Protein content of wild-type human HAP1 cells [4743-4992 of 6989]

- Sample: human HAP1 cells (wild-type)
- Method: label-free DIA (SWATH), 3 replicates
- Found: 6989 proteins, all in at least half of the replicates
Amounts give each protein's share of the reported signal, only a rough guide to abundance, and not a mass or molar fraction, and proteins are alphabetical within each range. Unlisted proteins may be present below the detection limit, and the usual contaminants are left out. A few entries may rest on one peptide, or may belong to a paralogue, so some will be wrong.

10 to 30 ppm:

| gene name | accession | protein name |
| --- | --- | --- |
| ABCA2 | Q9BZC7 | ATP-binding cassette sub-family A member 2 |
| ABCD1 | P33897 | ATP-binding cassette sub-family D member 1 |
| ACTR5 | Q9H9F9 | Actin-related protein 5 |
| ACTR8 | Q9H981 | Actin-related protein 8 |
| ADAM15 | Q13444 | Disintegrin and metalloproteinase domain-containing protein 15 |
| ADAM17 | P78536 | Disintegrin and metalloproteinase domain-containing protein 17 |
| AFTPH | Q6ULP2 | Aftiphilin |
| AKT1S1 | Q96B36 | Proline-rich AKT1 substrate 1 |
| ALG6 | Q9Y672 | Dolichyl pyrophosphate Man9GlcNAc2 alpha-1,3-glucosyltransferase |
| ANKRD28 | O15084 | Serine/threonine-protein phosphatase 6 regulatory ankyrin repeat subunit A |
| ARFGEF2 | Q9Y6D5 | Brefeldin A-inhibited guanine nucleotide-exchange protein 2 |
| ARGLU1 | Q9NWB6 | Arginine and glutamate-rich protein 1 |
| ARK2N | Q96B23 | Protein ARK2N |
| ASAP1 | Q9ULH1 | Arf-GAP with SH3 domain, ANK repeat and PH domain-containing protein 1 |
| ATG101 | Q9BSB4 | Autophagy-related protein 101 |
| ATP2C1 | P98194 | Calcium-transporting ATPase type 2C member 1 |
| ATP6V1F | Q16864 | V-type proton ATPase subunit F |
| ATPAF2 | Q8N5M1 | ATP synthase mitochondrial F1 complex assembly factor 2 |
| ATXN7L3B | Q96GX2 | Ataxin-7-like protein 3B |
| BET1L | Q9NYM9 | BET1-like protein |
| BRD1 | O95696 | Bromodomain-containing protein 1 |
| BRD8 | Q9H0E9 | Bromodomain-containing protein 8 |
| BRD9 | Q9H8M2 | Bromodomain-containing protein 9 |
| C15orf39 | Q6ZRI6 | Uncharacterized protein C15orf39 |
| C1orf50 | Q9BV19 | Uncharacterized protein C1orf50 |
| C8orf82 | Q6P1X6 | UPF0598 protein C8orf82 |
| CAPN3 | P20807 | Calpain-3 |
| CBLB | Q13191 | E3 ubiquitin-protein ligase CBL-B |
| CCDC93 | Q567U6 | Coiled-coil domain-containing protein 93 |
| CCNC | P24863 | Cyclin-C |
| CDC42EP1 | Q00587 | Cdc42 effector protein 1 |
| CDK17 | Q00537 | Cyclin-dependent kinase 17 |
| CDKN2C | P42773 | Cyclin-dependent kinase 4 inhibitor C |
| CENPA | P49450 | Histone H3-like centromeric protein A |
| CENPU | Q71F23 | Centromere protein U |
| CEP44 | Q9C0F1 | Centrosomal protein of 44 kDa |
| CHLSN | Q9BRJ6 | Protein cholesin |
| CHN1 | P15882 | N-chimaerin |
| CHPF | Q8IZ52 | Chondroitin sulfate synthase 2 |
| CIZ1 | Q9ULV3 | Cip1-interacting zinc finger protein |
| CLASRP | Q8N2M8 | CLK4-associating serine/arginine rich protein |
| CLK2 | P49760 | Dual specificity protein kinase CLK2 |
| COA1 | Q9GZY4 | Cytochrome c oxidase assembly factor 1 homolog |
| COMMD10 | Q9Y6G5 | COMM domain-containing protein 10 |
| COMTD1 | Q86VU5 | Catechol O-methyltransferase domain-containing protein 1 |
| COQ3 | Q9NZJ6 | Ubiquinone biosynthesis O-methyltransferase, mitochondrial |
| COQ8B | Q96D53 | Atypical kinase COQ8B, mitochondrial |
| CPNE7 | Q9UBL6 | Copine-7 |
| CREG1 | O75629 | Protein CREG1 |
| CTDNEP1 | O95476 | CTD nuclear envelope phosphatase 1 |
| DAXX | Q9UER7 | Death domain-associated protein 6 |
| DCAF15 | Q66K64 | DDB1- and CUL4-associated factor 15 |
| DCAF8 | Q5TAQ9 | DDB1- and CUL4-associated factor 8 |
| DCP2 | Q8IU60 | m7GpppN-mRNA hydrolase |
| DERPC | P0CG12 | Decreased expression in renal and prostate cancer protein |
| DHRS13 | Q6UX07 | Dehydrogenase/reductase SDR family member 13 |
| DHX35 | Q9H5Z1 | Probable ATP-dependent RNA helicase DHX35 |
| DNA2 | P51530 | DNA replication ATP-dependent helicase/nuclease DNA2 |
| DNAL1 | Q4LDG9 | Dynein axonemal light chain 1 |
| DNER | Q8NFT8 | Delta and Notch-like epidermal growth factor-related receptor |
| DNTTIP1 | Q9H147 | Deoxynucleotidyltransferase terminal-interacting protein 1 |
| DOCK11 | Q5JSL3 | Dedicator of cytokinesis protein 11 |
| DPM3 | Q9P2X0 | Dolichol-phosphate mannosyltransferase subunit 3 |
| DPY19L1 | Q2PZI1 | Protein C-mannosyl-transferase DPY19L1 |
| DVL3 | Q92997 | Segment polarity protein dishevelled homolog DVL-3 |
| DYNC2I1 | Q8WVS4 | Cytoplasmic dynein 2 intermediate chain 1 |
| EBF3 | Q9H4W6 | Transcription factor COE3 |
| EHBP1 | Q8NDI1 | EH domain-binding protein 1 |
| EIF1 | P41567 | Eukaryotic translation initiation factor 1 |
| EML6 | Q6ZMW3 | Echinoderm microtubule-associated protein-like 6 |
| EP300 | Q09472 | Histone acetyltransferase p300 |
| EP400 | Q96L91 | E1A-binding protein p400 |
| ESPL1 | Q14674 | Separin |
| EXOC6B | Q9Y2D4 | Exocyst complex component 6B |
| FAM169A | Q9Y6X4 | Soluble lamin-associated protein of 75 kDa |
| FAM234A | Q9H0X4 | Protein FAM234A |
| FAM241B | Q96D05 | Protein FAM241B |
| FARP1 | Q9Y4F1 | FERM, ARHGEF and pleckstrin domain-containing protein 1 |
| FBXL6 | Q8N531 | F-box/LRR-repeat protein 6 |
| FBXW9 | Q5XUX1 | F-box/WD repeat-containing protein 9 |
| FCHO2 | Q0JRZ9 | F-BAR domain only protein 2 |
| FIGNL1 | Q6PIW4 | Fidgetin-like protein 1 |
| FNBP1L | Q5T0N5 | Formin-binding protein 1-like |
| FPGT | O14772 | Fucose-1-phosphate guanylyltransferase |
| FSD1 | Q9BTV5 | Fibronectin type III and SPRY domain-containing protein 1 |
| G6PC3 | Q9BUM1 | Glucose-6-phosphatase 3 |
| GALNT7 | Q86SF2 | N-acetylgalactosaminyltransferase 7 |
| GATM | P50440 | Glycine amidinotransferase, mitochondrial |
| GDAP1 | Q8TB36 | Ganglioside-induced differentiation-associated protein 1 |
| GHDC | Q8N2G8 | GH3 domain-containing protein |
| HELB | Q8NG08 | DNA helicase B |
| HELZ | P42694 | Probable helicase with zinc finger domain |
| HLCS | P50747 | Biotin--protein ligase |
| HSPA12A | O43301 | Heat shock 70 kDa protein 12A |
| HSPG2 | P98160 | Basement membrane-specific heparan sulfate proteoglycan core protein |
| IGSF8 | Q969P0 | Immunoglobulin superfamily member 8 |
| INPP5A | Q14642 | Inositol polyphosphate-5-phosphatase A |
| INTS8 | Q75QN2 | Integrator complex subunit 8 |
| ISCU | Q9H1K1 | Iron-sulfur cluster assembly enzyme ISCU |
| ITM2B | Q9Y287 | Integral membrane protein 2B |
| KIAA1217 | Q5T5P2 | Sickle tail protein homolog |
| KIF5A | Q12840 | Kinesin heavy chain isoform 5A |
| KIFAP3 | Q92845 | Kinesin-associated protein 3 |
| KLHL18 | O94889 | Kelch-like protein 18 |
| KLHL22 | Q53GT1 | Kelch-like protein 22 |
| KNL1 | Q8NG31 | Outer kinetochore KNL1 complex subunit KNL1 |
| KNSTRN | Q9Y448 | Small kinetochore-associated protein |
| LATS1 | O95835 | Serine/threonine-protein kinase LATS1 |
| LENG8 | Q96PV6 | Leukocyte receptor cluster member 8 |
| LETMD1 | Q6P1Q0 | LETM1 domain-containing protein 1 |
| LIAS | O43766 | Lipoyl synthase, mitochondrial |
| LPCAT3 | Q6P1A2 | Lysophospholipid acyltransferase 5 |
| LPGAT1 | Q92604 | Acyl-CoA:lysophosphatidylglycerol acyltransferase 1 |
| LRRC8C | Q8TDW0 | Volume-regulated anion channel subunit LRRC8C |
| LRRC8E | Q6NSJ5 | Volume-regulated anion channel subunit LRRC8E |
| LRRFIP2 | Q9Y608 | Leucine-rich repeat flightless-interacting protein 2 |
| MACO1 | Q8N5G2 | Macoilin |
| MAD2L2 | Q9UI95 | Mitotic spindle assembly checkpoint protein MAD2B |
| MANBA | O00462 | Beta-mannosidase |
| MAP4K3 | Q8IVH8 | Mitogen-activated protein kinase kinase kinase kinase 3 |
| MARK4 | Q96L34 | MAP/microtubule affinity-regulating kinase 4 |
| MAZ | P56270 | Myc-associated zinc finger protein |
| MBLAC2 | Q68D91 | Acyl-coenzyme A thioesterase MBLAC2 |
| MCL1 | Q07820 | Induced myeloid leukemia cell differentiation protein Mcl-1 |
| MED6 | O75586 | Mediator of RNA polymerase II transcription subunit 6 |
| MGST3 | O14880 | Glutathione S-transferase 3, mitochondrial |
| MOCS3 | O95396 | Adenylyltransferase and sulfurtransferase MOCS3 |
| MORC3 | Q14149 | MORC family CW-type zinc finger protein 3 |
| MRFAP1 | Q9Y605 | MORF4 family-associated protein 1 |
| MRM2 | Q9UI43 | rRNA methyltransferase 2, mitochondrial |
| MRM3 | Q9HC36 | rRNA methyltransferase 3, mitochondrial |
| MRPL40 | Q9NQ50 | Large ribosomal subunit protein mL40 |
| MTG1 | Q9BT17 | Mitochondrial ribosome-associated GTPase 1 |
| NCOR1 | O75376 | Nuclear receptor corepressor 1 |
| NDE1 | Q9NXR1 | Nuclear distribution protein nudE homolog 1 |
| NDUFAF5 | Q5TEU4 | Arginine-hydroxylase NDUFAF5, mitochondrial |
| NDUFB1 | O75438 | NADH dehydrogenase [ubiquinone] 1 beta subcomplex subunit 1 |
| NFXL1 | Q6ZNB6 | NF-X1-type zinc finger protein NFXL1 |
| NHEJ1 | Q9H9Q4 | Non-homologous end-joining factor 1 |
| NIPA1 | Q7RTP0 | Magnesium transporter NIPA1 |
| NLRP8 | Q86W28 | NACHT, LRR and PYD domains-containing protein 8 |
| NOTCH1 | P46531 | Neurogenic locus notch homolog protein 1 |
| NSMCE1 | Q8WV22 | Non-structural maintenance of chromosomes element 1 homolog |
| PACS1 | Q6VY07 | Phosphofurin acidic cluster sorting protein 1 |
| PAFAH2 | Q99487 | Platelet-activating factor acetylhydrolase 2, cytoplasmic |
| PALM3 | A6NDB9 | Paralemmin-3 |
| PAN2 | Q504Q3 | PAN2-PAN3 deadenylation complex catalytic subunit PAN2 |
| PARP16 | Q8N5Y8 | Protein mono-ADP-ribosyltransferase PARP16 |
| PARP2 | Q9UGN5 | Poly [ADP-ribose] polymerase 2 |
| PASK | Q96RG2 | PAS domain-containing serine/threonine-protein kinase |
| PAXIP1 | Q6ZW49 | PAX-interacting protein 1 |
| PC | P11498 | Pyruvate carboxylase, mitochondrial |
| PCCB | P05166 | Propionyl-CoA carboxylase beta chain, mitochondrial |
| PCGF6 | Q9BYE7 | Polycomb group RING finger protein 6 |
| PCYOX1L | Q8NBM8 | Prenylcysteine oxidase 1-like |
| PDPR | Q8NCN5 | Pyruvate dehydrogenase phosphatase regulatory subunit, mitochondrial |
| PDSS2 | Q86YH6 | All trans-polyprenyl-diphosphate synthase PDSS2 |
| PIP4P1 | Q86T03 | Type 1 phosphatidylinositol 4,5-bisphosphate 4-phosphatase |
| PJA2 | O43164 | E3 ubiquitin-protein ligase Praja-2 |
| PLA2G15 | Q8NCC3 | Lysosomal phospholipase A and acyltransferase |
| PLEKHA2 | Q9HB19 | Pleckstrin homology domain-containing family A member 2 |
| PLEKHF2 | Q9H8W4 | Pleckstrin homology domain-containing family F member 2 |
| PLEKHG1 | Q9ULL1 | Pleckstrin homology domain-containing family G member 1 |
| PMS2 | P54278 | Mismatch repair endonuclease PMS2 |
| PNKP | Q96T60 | Bifunctional polynucleotide phosphatase/kinase |
| PNPLA8 | Q9NP80 | Calcium-independent phospholipase A2-gamma |
| POLB | P06746 | DNA polymerase beta |
| POLE4 | Q9NR33 | DNA polymerase epsilon subunit 4 |
| PPFIBP1 | Q86W92 | Liprin-beta-1 |
| PPP6R2 | O75170 | Serine/threonine-protein phosphatase 6 regulatory subunit 2 |
| PRMT7 | Q9NVM4 | Protein arginine N-methyltransferase 7 |
| PRR11 | Q96HE9 | Proline-rich protein 11 |
| PSEN1 | P49768 | Presenilin-1 |
| PTGR3 | Q8N4Q0 | Prostaglandin reductase 3 |
| PTPRG | P23470 | Receptor-type tyrosine-protein phosphatase gamma |
| RAB20 | Q9NX57 | Ras-related protein Rab-20 |
| RAB6B | Q9NRW1 | Ras-related protein Rab-6B |
| RAD1 | O60671 | Cell cycle checkpoint protein RAD1 |
| RAD54B | Q9Y620 | DNA repair and recombination protein RAD54B |
| RAF1 | P04049 | RAF proto-oncogene serine/threonine-protein kinase |
| RBM45 | Q8IUH3 | RNA-binding protein 45 |
| RCOR3 | Q9P2K3 | REST corepressor 3 |
| RFX1 | P22670 | MHC class II regulatory factor RFX1 |
| RGS10 | O43665 | Regulator of G-protein signaling 10 |
| RNF114 | Q9Y508 | E3 ubiquitin-protein ligase RNF114 |
| RNF123 | Q5XPI4 | E3 ubiquitin-protein ligase RNF123 |
| RNF149 | Q8NC42 | E3 ubiquitin-protein ligase RNF149 |
| RPP40 | O75818 | Ribonuclease P protein subunit p40 |
| RPS6KB2 | Q9UBS0 | Ribosomal protein S6 kinase beta-2 |
| RRM2B | Q7LG56 | Ribonucleoside-diphosphate reductase subunit M2 B |
| RXRA | P19793 | Retinoic acid receptor RXR-alpha |
| SCAPER | Q9BY12 | S phase cyclin A-associated protein in the endoplasmic reticulum |
| SELENOO | Q9BVL4 | Protein adenylyltransferase SelO, mitochondrial |
| SERGEF | Q9UGK8 | Secretion-regulating guanine nucleotide exchange factor |
| SF3B6 | Q9Y3B4 | Splicing factor 3B subunit 6 |
| SFT2D3 | Q587I9 | Vesicle transport protein SFT2C |
| SH3BGRL2 | Q9UJC5 | SH3 domain-binding glutamic acid-rich-like protein 2 |
| SH3BP1 | Q9Y3L3 | SH3 domain-binding protein 1 |
| SLC16A10 | Q8TF71 | Monocarboxylate transporter 10 |
| SLC25A32 | Q9H2D1 | Solute carrier family 25 member 32 |
| SLC35F6 | Q8N357 | Solute carrier family 35 member F6 |
| SLC5A3 | P53794 | Sodium/myo-inositol cotransporter |
| SLC6A8 | P48029 | Sodium- and chloride-dependent creatine transporter 1 |
| SLC7A6OS | Q96CW6 | Probable RNA polymerase II nuclear localization protein SLC7A6OS |
| SMG6 | Q86US8 | Telomerase-binding protein EST1A |
| SNX18 | Q96RF0 | Sorting nexin-18 |
| SNX24 | Q9Y343 | Sorting nexin-24 |
| SOX5 | P35711 | Transcription factor SOX-5 |
| SP3 | Q02447 | Transcription factor Sp3 |
| SPATS2L | Q9NUQ6 | SPATS2-like protein |
| SPEN | Q96T58 | Msx2-interacting protein |
| SPPL2A | Q8TCT8 | Signal peptide peptidase-like 2A |
| SRP19 | P09132 | Signal recognition particle 19 kDa protein |
| STK3 | Q13188 | Serine/threonine-protein kinase 3 |
| SUGP1 | Q8IWZ8 | SURP and G-patch domain-containing protein 1 |
| SYNJ1 | O43426 | Synaptojanin-1 |
| SYTL4 | Q96C24 | Synaptotagmin-like protein 4 |
| TAF9B | Q9HBM6 | Transcription initiation factor TFIID subunit 9B |
| TBC1D20 | Q96BZ9 | TBC1 domain family member 20 |
| TBK1 | Q9UHD2 | Serine/threonine-protein kinase TBK1 |
| TENT4B | Q8NDF8 | Terminal nucleotidyltransferase 4B |
| THAP12 | O43422 | 52 kDa repressor of the inhibitor of the protein kinase |
| TLE5 | Q08117 | TLE family member 5 |
| TMEM161A | Q9NX61 | Transmembrane protein 161A |
| TRAPPC9 | Q96Q05 | Trafficking protein particle complex subunit 9 |
| TRIM3 | O75382 | Tripartite motif-containing protein 3 |
| TRIM32 | Q13049 | E3 ubiquitin-protein ligase TRIM32 |
| TSR3 | Q9UJK0 | 18S rRNA aminocarboxypropyltransferase |
| TTC28 | Q96AY4 | Tetratricopeptide repeat protein 28 |
| TXN2 | Q99757 | Thioredoxin, mitochondrial |
| TYW5 | A2RUC4 | tRNA wybutosine-synthesizing protein 5 |
| UBE2L6 | O14933 | Ubiquitin/ISG15-conjugating enzyme E2 L6 |
| UBR2 | Q8IWV8 | E3 ubiquitin-protein ligase UBR2 |
| USP36 | Q9P275 | Ubiquitin carboxyl-terminal hydrolase 36 |
| UTP23 | Q9BRU9 | rRNA-processing protein UTP23 homolog |
| UVRAG | Q9P2Y5 | UV radiation resistance-associated gene protein |
| VMA12 | Q8N511 | Vacuolar ATPase assembly protein VMA12 |
| VPS26C | O14972 | Vacuolar protein sorting-associated protein 26C |
| VPS37A | Q8NEZ2 | Vacuolar protein sorting-associated protein 37A |
| WAC | Q9BTA9 | WW domain-containing adapter protein with coiled-coil |
| WARS2 | Q9UGM6 | Tryptophan--tRNA ligase, mitochondrial |
| WDR20 | Q8TBZ3 | WD repeat-containing protein 20 |
| WDR45 | Q9Y484 | WD repeat domain phosphoinositide-interacting protein 4 |
| WIPI2 | Q9Y4P8 | WD repeat domain phosphoinositide-interacting protein 2 |
| ZDHHC13 | Q8IUH4 | Palmitoyltransferase ZDHHC13 |
| ZDHHC20 | Q5W0Z9 | Palmitoyltransferase ZDHHC20 |
| ZFP91 | Q96JP5 | E3 ubiquitin-protein ligase ZFP91 |
| ZNF618 | Q5T7W0 | Zinc finger protein 618 |
| ZNF768 | Q9H5H4 | Zinc finger protein 768 |
| ZNF800 | Q2TB10 | Zinc finger protein 800 |